**Homo sapiens ZNF169, Zinc finger protein 169**

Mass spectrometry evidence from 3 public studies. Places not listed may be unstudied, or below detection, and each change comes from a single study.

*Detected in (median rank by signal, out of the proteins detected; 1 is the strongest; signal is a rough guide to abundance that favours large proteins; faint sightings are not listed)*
- iPSC-derived cardiomyocytes | no. 3500 of 6000 (1 study)

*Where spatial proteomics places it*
- nucleus | NCI-H1975 cells, NCI-H2009 cells, NCI-H727 cells

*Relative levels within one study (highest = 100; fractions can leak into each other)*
- MHH-CALL-3 cells 100, COG-LL-402h cells 96, MHH-CALL-4 cells 90, P12-ICHIKAWA cells 85, down to PEER cells 37